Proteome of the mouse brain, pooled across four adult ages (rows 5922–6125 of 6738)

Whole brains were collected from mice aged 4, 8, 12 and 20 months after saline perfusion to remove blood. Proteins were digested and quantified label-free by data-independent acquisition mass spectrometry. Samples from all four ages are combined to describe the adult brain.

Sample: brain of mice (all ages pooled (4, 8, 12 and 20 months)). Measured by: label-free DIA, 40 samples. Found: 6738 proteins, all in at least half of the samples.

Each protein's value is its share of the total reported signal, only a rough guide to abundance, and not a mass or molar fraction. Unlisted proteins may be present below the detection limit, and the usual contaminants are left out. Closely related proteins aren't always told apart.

Rank	Symbol	Abundance (ppm)	Seen in
5922	Leo1	3.1	36/40
5923	Ufsp1	3	40/40
5924	Sowaha	3	39/40
5925	Stk38	3	35/40
5926	Smg8	3	40/40
5927	Znf365	3	40/40
5928	Nudt7	3	40/40
5929	Ncor2	3	38/40
5930	Setd1a	3	37/40
5931	Ankrd50	3	40/40
5932	Ash2l	3	40/40
5933	Nipal4	3	38/40
5934	Myo9a	3	40/40
5935	Rmdn2	3	40/40
5936	Swap70	3	35/40
5937	Znf385b	3	39/40
5938	Prpf40a	3	40/40
5939	Trrap	3	40/40
5940	Shb	3	40/40
5941	Fmo1	3	39/40
5942	Tor1b	3	40/40
5943	Aqr	3	40/40
5944	Srsf9	3	39/40
5945	Tmem209	3	40/40
5946	Pag1	3	40/40
5947	Q80X32	3	40/40
5948	Gan	3	39/40
5949	Ctnnbip1	3	38/40
5950	Lamtor4	3	26/40
5951	Rrp1	3	40/40
5952	Slc18a3	3	35/40
5953	Rnf2	3	29/40
5954	Adora2a	3	33/40
5955	Ergic2	3	38/40
5956	Borcs6	3	40/40
5957	Cntn3	3	40/40
5958	Bbs4	2.9	40/40
5959	Cxxc1	2.9	40/40
5960	Bin2	2.9	40/40
5961	Mxra7	2.9	40/40
5962	Slc16a7	2.9	40/40
5963	Mrpl54	2.9	37/40
5964	Magee1	2.9	40/40
5965	Cwc22	2.9	40/40
5966	Plekha2	2.9	40/40
5967	Dab1	2.9	40/40
5968	Flnc	2.9	40/40
5969	Dhrs11	2.9	40/40
5970	Vwf	2.9	40/40
5971	Erich3	2.9	32/40
5972	Tmem198	2.9	40/40
5973	Tprn	2.9	40/40
5974	Lpin2	2.9	40/40
5975	Thoc5	2.9	39/40
5976	Gas2	2.9	40/40
5977	Lrfn5	2.9	40/40
5978	Fmod	2.9	37/40
5979	Cers2	2.9	39/40
5980	Endou	2.9	40/40
5981	Rock1	2.9	40/40
5982	Map3k7	2.9	40/40
5983	Ldb3	2.9	37/40
5984	Hif1an	2.9	40/40
5985	Sipa1l2	2.9	40/40
5986	Rprd2	2.8	40/40
5987	Trmt2a	2.8	40/40
5988	Hdac3	2.8	40/40
5989	Ints4	2.8	40/40
5990	Gramd4	2.8	40/40
5991	Rimkla	2.8	31/40
5992	Nrbf2	2.8	40/40
5993	Nelfcd	2.8	40/40
5994	Lrfn4	2.8	40/40
5995	Neto1	2.8	38/40
5996	Gpam	2.8	36/40
5997	Aff4	2.8	40/40
5998	Scn3b	2.8	35/40
5999	Ahdc1	2.8	40/40
6000	Mme	2.8	39/40
6001	Ptprr	2.8	40/40
6002	Bbs2	2.8	39/40
6003	Carns1	2.8	38/40
6004	S100a9	2.8	32/40
6005	Brd4	2.8	38/40
6006	Dolk	2.8	40/40
6007	Ncor1	2.8	40/40
6008	Gigyf1	2.8	40/40
6009	Lrrc8d	2.8	40/40
6010	Foxred1	2.8	40/40
6011	Slc31a1	2.8	37/40
6012	Ghdc	2.8	40/40
6013	Slit1	2.8	40/40
6014	Cmtm6	2.8	37/40
6015	Arhgef4	2.8	40/40
6016	Vwa1	2.8	40/40
6017	Atxn1	2.8	38/40
6018	Lmf2	2.8	40/40
6019	Ttc33	2.8	40/40
6020	Phc3	2.8	40/40
6021	Gpat3	2.7	39/40
6022	S100a8	2.7	21/40
6023	Pum2	2.7	37/40
6024	Sdf4	2.7	40/40
6025	Mrtfa	2.7	40/40
6026	Gipc2	2.7	32/40
6027	Txnrd3	2.7	40/40
6028	Cln6	2.7	39/40
6029	Irak1	2.7	40/40
6030	Lrrc41	2.7	30/40
6031	Ttc27	2.7	40/40
6032	Fem1b	2.7	40/40
6033	Fam110b	2.7	40/40
6034	Ypel5	2.7	40/40
6035	Kat7	2.7	40/40
6036	Fastkd2	2.7	40/40
6037	Kctd10	2.7	33/40
6038	Zmym3	2.7	40/40
6039	Ankrd49	2.7	32/40
6040	Man2b1	2.7	40/40
6041	Slc30a10	2.7	39/40
6042	Cog8	2.7	40/40
6043	Oxt	2.7	38/40
6044	Smarcal1	2.7	40/40
6045	Xrcc6	2.7	39/40
6046	Gtf3c5	2.7	40/40
6047	Peak1	2.7	40/40
6048	Sod3	2.7	40/40
6049	Senp7	2.7	40/40
6050	Zbtb20	2.7	40/40
6051	Larp7	2.7	40/40
6052	Foxo3	2.7	40/40
6053	Klhl26	2.7	40/40
6054	Paxbp1	2.7	39/40
6055	Psme4	2.7	40/40
6056	Larp4	2.7	40/40
6057	Gpx3	2.7	37/40
6058	Dipk2a	2.7	35/40
6059	Alg1	2.6	40/40
6060	Lmcd1	2.6	39/40
6061	Bltp2	2.6	40/40
6062	Lpin1	2.6	36/40
6063	Ppil2	2.6	40/40
6064	Crabp1	2.6	38/40
6065	Tceal1	2.6	35/40
6066	Ptp4a3	2.6	40/40
6067	Plcxd2	2.6	40/40
6068	Terf2ip	2.6	40/40
6069	Usp13	2.6	40/40
6070	Usp22	2.6	34/40
6071	Nmd3	2.6	40/40
6072	Polr1c	2.6	35/40
6073	Pex16	2.6	40/40
6074	Pmvk	2.6	40/40
6075	Pex6	2.6	40/40
6076	Npr2	2.6	40/40
6077	Ercc4	2.6	40/40
6078	Shtn1	2.6	29/40
6079	Lrig1	2.6	40/40
6080	Ppp1r14c	2.6	40/40
6081	Naglu	2.6	40/40
6082	Galnt17	2.6	40/40
6083	Frmpd4	2.6	40/40
6084	Rhobtb2	2.6	39/40
6085	Cobl	2.6	36/40
6086	Q9CWB7	2.6	40/40
6087	Abl1	2.6	40/40
6088	Lrrc1	2.6	40/40
6089	Nr2f2/Nr2f1	2.6	39/40
6090	Slitrk3	2.6	40/40
6091	Itpkb	2.6	36/40
6092	Slc25a29	2.6	40/40
6093	Myorg	2.6	39/40
6094	Slc27a2	2.6	38/40
6095	Gbp3	2.6	40/40
6096	Fbxl4	2.6	40/40
6097	Tssc4	2.5	39/40
6098	Nat10	2.5	40/40
6099	Fbxw17	2.5	38/40
6100	Tbc1d23	2.5	38/40
6101	Cyb5r4	2.5	40/40
6102	Htr1b	2.5	40/40
6103	Hcn4	2.5	40/40
6104	Tdrd3	2.5	39/40
6105	Bbox1	2.5	28/40
6106	Tspan6	2.5	36/40
6107	Sema5a	2.5	40/40
6108	Lmbrd1	2.5	39/40
6109	Eepd1	2.5	40/40
6110	Nxph1	2.5	40/40
6111	Fndc3a	2.5	40/40
6112	Gnl3	2.5	33/40
6113	Dennd4a	2.5	40/40
6114	Zrsr2/Zrsr2-ps1	2.5	27/40
6115	Smg5	2.5	39/40
6116	Kctd1	2.5	36/40
6117	Inmt	2.5	39/40
6118	Nlk	2.5	39/40
6119	Parg	2.5	40/40
6120	Ldlr	2.5	40/40
6121	Fyco1	2.5	39/40
6122	Plcd3	2.5	40/40
6123	Mtr	2.5	39/40
6124	Mcoln1	2.5	40/40
6125	Gtf3c4	2.5	40/40